**LDBPK_181160 RING-type E3 ubiquitin transferase, Leishmania donovani**

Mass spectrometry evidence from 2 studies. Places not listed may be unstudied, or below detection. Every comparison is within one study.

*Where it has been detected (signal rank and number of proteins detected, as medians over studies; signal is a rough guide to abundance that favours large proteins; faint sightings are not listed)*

  axenic amastigotes | #540 of 2500 (1 study)
  cultured cells | #2000 of 5800 (2 studies, 1900 to 2000)

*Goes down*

  48 h putrescine starvation vs putrescine-supplemented 0 h — Leishmania donovani ornithine decarboxylase deletion (del-odc) promastigotes — 1.6× (n=3)